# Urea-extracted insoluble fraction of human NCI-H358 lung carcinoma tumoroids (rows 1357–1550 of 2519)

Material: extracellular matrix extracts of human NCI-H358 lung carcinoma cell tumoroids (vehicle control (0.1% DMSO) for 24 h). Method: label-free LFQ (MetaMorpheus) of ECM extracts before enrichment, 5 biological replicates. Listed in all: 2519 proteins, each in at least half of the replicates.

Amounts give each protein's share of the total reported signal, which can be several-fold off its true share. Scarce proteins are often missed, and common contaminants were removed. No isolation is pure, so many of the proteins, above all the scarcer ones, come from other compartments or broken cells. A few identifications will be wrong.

  WARS1 — 110 ppm, known location: cytoplasm
  ACBD5 — 110 ppm, known location: peroxisome
  HUWE1 — 110 ppm, known location: cytoplasm and nucleus
  APP — 110 ppm, known location: cell membrane and membrane
  TCIRG1 — 110 ppm, known location: membrane
  CEACAM6 — 110 ppm, known location: cell membrane and apical cell membrane
  VAT1 — 110 ppm, known location: cytoplasm and mitochondrion
  MFN2 — 110 ppm, known location: mitochondrion
  TECR — 100 ppm, known location: endoplasmic reticulum
  CYSRT1 — 100 ppm, known location: cornified envelope
  ADAM9 — 100 ppm, known location: cell membrane and secreted
  UBE2V1 — 100 ppm, known location: nucleus
  NAP1L1 — 100 ppm, known location: nucleus and melanosome
  RPS6KA3 — 100 ppm, known location: nucleus and cytoplasm
  CTBP1 — 100 ppm, known location: cytoplasm and nucleus
  TSN — 100 ppm, known location: cytoplasm and nucleus
  ACTBL2 — 100 ppm, known location: cytoplasm and cytoskeleton
  ANP32B — 100 ppm, known location: nucleus and cytoplasm
  ABHD14B — 100 ppm, known location: cytoplasm and nucleus
  NDUFC2 — 100 ppm, known location: mitochondrion
  PYCR2 — 100 ppm, known location: cytoplasm and mitochondrion
  MAD2L1 — 100 ppm, known location: nucleus and chromosome
  ITGB5 — 100 ppm, known location: cell membrane
  TRMT112 — 100 ppm, known location: nucleus and nucleoplasm
  ANXA4 — 100 ppm, known location: zymogen granule membrane
  CPT1A — 100 ppm, known location: mitochondrion
  TIMM9 — 100 ppm, known location: mitochondrion
  CNN2 — 100 ppm
  PDAP1 — 100 ppm
  MFAP5 — 100 ppm, known location: secreted and extracellular space
  UBA2 — 100 ppm, known location: cytoplasm and nucleus
  GLO1 — 100 ppm
  COPS8 — 100 ppm, known location: cytoplasm and nucleus
  CYRIB — 100 ppm, known location: membrane and mitochondrion
  BPNT1 — 100 ppm, detected in 4 of 5
  MOV10 — 100 ppm, known location: cytoplasm and p-body
  PPP2CB — 100 ppm, known location: cytoplasm and nucleus
  AP1B1 — 100 ppm, known location: Golgi and cytoplasmic vesicle
  MRPL16 — 100 ppm, known location: mitochondrion
  APOL2 — 100 ppm, known location: cytoplasm
  B2M — 100 ppm, known location: secreted and cell surface
  HMGN1 — 100 ppm, known location: nucleus and cytoplasm
  SPTLC2 — 100 ppm, known location: endoplasmic reticulum
  PRPF38A — 100 ppm, known location: nucleus
  UBE2K — 100 ppm, known location: cytoplasm
  GNL3 — 100 ppm, known location: nucleus and nucleolus
  STX12 — 100 ppm, known location: endosome membrane and Golgi
  MFGE8 — 100 ppm, known location: membrane and secreted
  WDR3 — 99 ppm, known location: nucleus and nucleolus
  RANBP2 — 99 ppm, known location: nucleus and nuclear pore complex
  CAVIN1 — 99 ppm, detected in 4 of 5, known location: membrane and caveola
  COPS6 — 99 ppm, known location: nucleus and cytoplasm
  SUCLG1 — 99 ppm, known location: mitochondrion
  RBBP4 — 99 ppm, known location: nucleus and chromosome
  PIGG — 99 ppm, known location: endoplasmic reticulum
  FLII — 99 ppm, known location: nucleus and cytoplasm
  S100A13 — 98 ppm, known location: cytoplasm and secreted
  AHDC1 — 98 ppm, known location: nucleus and chromosome
  SERPINB1 — 98 ppm, known location: secreted and cytoplasm
  NAPA — 98 ppm, known location: cell membrane
  EIF4A2 — 98 ppm
  GARS1 — 98 ppm, known location: cytoplasm and cell projection
  GDI2 — 98 ppm, known location: cytoplasm and membrane
  NDUFB7 — 98 ppm, known location: mitochondrion
  WRNIP1 — 97 ppm, known location: nucleus and cytoplasm
  LNPEP — 97 ppm, known location: cell membrane and secreted
  NASP — 97 ppm, detected in 4 of 5, known location: cytoplasm and nucleus
  PURB — 97 ppm, known location: nucleus
  ITGB6 — 97 ppm, known location: cell membrane and cell junction
  GNS — 97 ppm, known location: lysosome
  PPA1 — 97 ppm, known location: cytoplasm
  LPCAT2 — 97 ppm, known location: endoplasmic reticulum and Golgi
  ATG2B — 96 ppm, known location: preautophagosomal structure membrane and lipid droplet
  NLRC5 — 96 ppm, known location: cytoplasm
  NUP35 — 96 ppm, known location: nucleus and nuclear pore complex
  DDX10 — 96 ppm, known location: cytoplasm and nucleus
  SNRPB2 — 96 ppm, known location: nucleus
  IMP3 — 96 ppm, known location: nucleus and nucleolus
  MDH1 — 95 ppm, known location: cytoplasm and cytosol
  CAVIN3 — 95 ppm, known location: cytoplasm and membrane
  ISY1 — 95 ppm, known location: nucleus
  AKR1A1 — 95 ppm, known location: cytoplasm and cytosol
  NEFM — 95 ppm, known location: cytoplasm and cytoskeleton
  HARS1 — 95 ppm, known location: cytoplasm
  CLPTM1 — 94 ppm, known location: membrane
  EIF5 — 94 ppm, known location: cytoplasm
  SLFN5 — 94 ppm
  G3BP2 — 94 ppm, known location: cytoplasm and stress granule
  DERL1 — 94 ppm, known location: endoplasmic reticulum
  RAB5B — 94 ppm, known location: cell membrane and early endosome membrane
  TUBAL3 — 94 ppm, known location: cytoplasm and cytoskeleton
  SEC61G — 94 ppm, known location: endoplasmic reticulum
  MRPL3 — 94 ppm, known location: mitochondrion
  NSA2 — 94 ppm, known location: nucleus and nucleolus
  MRPL50 — 93 ppm, known location: mitochondrion
  PDHX — 93 ppm, known location: mitochondrion
  RAE1 — 93 ppm, known location: cytoplasm and nucleus
  M6PR — 93 ppm, known location: lysosome
  USP36 — 93 ppm, known location: nucleus and nucleolus
  SMC4 — 93 ppm, detected in 4 of 5, known location: nucleus and cytoplasm
  LAS1L — 93 ppm, known location: nucleus and nucleolus
  SMC2 — 93 ppm, known location: nucleus and cytoplasm
  AIMP1 — 93 ppm, known location: nucleus and cytoplasm
  PLOD3 — 92 ppm, known location: rough endoplasmic reticulum and endoplasmic reticulum
  H2BC21 — 92 ppm, known location: nucleus and chromosome
  CDC40 — 92 ppm, known location: nucleus
  MORC2 — 92 ppm, known location: nucleus and cytoplasm
  ELOVL1 — 92 ppm, known location: endoplasmic reticulum
  MRPL22 — 91 ppm, known location: mitochondrion
  NOP10 — 91 ppm, known location: nucleus and nucleolus
  GPC1 — 91 ppm, known location: cell membrane and endosome
  FKBP10 — 91 ppm, known location: endoplasmic reticulum
  WDR5 — 91 ppm, known location: nucleus
  COMT — 91 ppm, known location: cytoplasm and cell membrane
  DCPS — 90 ppm, known location: cytoplasm and nucleus
  DDX19A — 90 ppm, known location: cytoplasm and nucleus
  HMGCL — 90 ppm, known location: mitochondrion and peroxisome
  ATP6V1E1 — 90 ppm, known location: apical cell membrane and cytoplasmic vesicle
  SEC13 — 90 ppm, known location: cytoplasmic vesicle and copii-coated vesicle membrane
  BAG6 — 90 ppm, known location: cytoplasm and cytosol
  SEMA4B — 89 ppm, known location: membrane
  PDLIM7 — 89 ppm, known location: cytoplasm and cytoskeleton
  LUC7L2 — 89 ppm, known location: nucleus and nucleoplasm
  ADH5 — 88 ppm, known location: cytoplasm
  BAG2 — 88 ppm
  METAP1 — 88 ppm, known location: cytoplasm
  MAPK1 — 88 ppm, known location: cytoplasm and cytoskeleton
  IPO4 — 87 ppm, known location: cytoplasm and nucleus
  FARSA — 87 ppm, known location: cytoplasm
  UBTF — 87 ppm, known location: nucleus and nucleolus
  B3GAT3 — 87 ppm, known location: Golgi
  VPS18 — 87 ppm, known location: late endosome membrane and lysosome
  MAN2A1 — 87 ppm, known location: Golgi
  IGSF8 — 87 ppm, known location: cell membrane
  SAFB — 86 ppm, known location: nucleus
  SGPL1 — 86 ppm, known location: endoplasmic reticulum
  PRPF4 — 86 ppm, known location: nucleus
  PFDN2 — 86 ppm, known location: nucleus and cytoplasm
  NUP214 — 86 ppm, known location: nucleus and nuclear pore complex
  H3-7 — 86 ppm, known location: nucleus and chromosome
  MRPL24 — 86 ppm, known location: mitochondrion
  SLC39A4 — 86 ppm, known location: cell membrane and recycling endosome membrane
  PSAT1 — 86 ppm
  PPM1G — 85 ppm, known location: cytoplasm and membrane
  ANKRD18A — 85 ppm
  IPO9 — 85 ppm, known location: cytoplasm and nucleus
  PRKAG1 — 85 ppm
  DYNC1I2 — 85 ppm, known location: cytoplasm and cytoskeleton
  RER1 — 85 ppm, known location: Golgi
  SEC62 — 85 ppm, known location: endoplasmic reticulum
  PDCD11 — 85 ppm, known location: nucleus and nucleolus
  YTHDF2 — 84 ppm, known location: cytoplasm and cytosol
  VASP — 84 ppm, known location: cytoplasm and cytoskeleton
  PSMB4 — 84 ppm, known location: cytoplasm and nucleus
  CCDC168 — 84 ppm, known location: membrane
  PYCR3 — 84 ppm, known location: cytoplasm
  ISOC1 — 84 ppm
  SF3A3 — 84 ppm, known location: nucleus
  RAB1C — 84 ppm, known location: membrane and cytoplasm
  TIMMDC1 — 83 ppm, known location: mitochondrion
  CBX8 — 83 ppm, known location: nucleus
  KIF23 — 83 ppm, known location: nucleus and cytoplasm
  CCDC51 — 83 ppm, known location: mitochondrion
  UTP20 — 83 ppm, known location: nucleus and nucleolus
  IDH1 — 83 ppm, known location: cytoplasm and cytosol
  CNNM3 — 83 ppm, known location: cell membrane
  SARS1 — 83 ppm, known location: cytoplasm and nucleus
  MRPL41 — 83 ppm, known location: mitochondrion
  TOMM34 — 83 ppm, known location: cytoplasm and mitochondrion
  S100A2 — 83 ppm
  CST3 — 83 ppm, known location: secreted
  KIAA1614 — 82 ppm
  DZIP1L — 82 ppm, known location: cytoplasm and cytoskeleton
  ACOT1 — 82 ppm, known location: cytoplasm and cytosol
  H3-3A — 82 ppm, known location: nucleus and chromosome
  NCOA5 — 82 ppm, known location: nucleus
  TBCA — 81 ppm, known location: cytoplasm and cytoskeleton
  CMPK1 — 81 ppm, known location: nucleus and cytoplasm
  TMED1 — 81 ppm, known location: cell membrane and endoplasmic reticulum
  WDR18 — 81 ppm, known location: nucleus and nucleolus
  TBCB — 81 ppm, known location: cytoplasm and cytoskeleton
  STXBP2 — 81 ppm
  CDCP1 — 80 ppm, known location: cell membrane and secreted
  TM7SF2 — 80 ppm, known location: microsome membrane and endoplasmic reticulum
  PSMD12 — 80 ppm
  SMC3 — 80 ppm, known location: nucleus and chromosome
  SNCG — 80 ppm, known location: cytoplasm and perinuclear region
  ABHD16A — 80 ppm, known location: membrane
  UBA6 — 79 ppm
  NDC1 — 79 ppm, known location: nucleus and nuclear pore complex
  HPCAL1 — 79 ppm, known location: membrane
  FARP1 — 79 ppm, known location: cell membrane and synapse
  FERMT2 — 79 ppm, detected in 4 of 5, known location: cytoplasm and cell cortex
  MRPS2 — 79 ppm, known location: mitochondrion